**WWP2 – E3 ubiquitin-protein ligase in Sus scrofa**

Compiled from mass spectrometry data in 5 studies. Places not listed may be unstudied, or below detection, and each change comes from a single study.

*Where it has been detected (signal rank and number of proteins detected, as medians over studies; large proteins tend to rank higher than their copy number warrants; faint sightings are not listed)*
stomach fundus: #1100 of 2400 (1 study)
anterior pituitary cells: #2300 of 6400 (1 study)
endometrium: #3300 of 5100 (1 study)
pancreas: #4600 of 6900 (1 study)
pancreatic ductal organoids: #5000 of 8300 (1 study)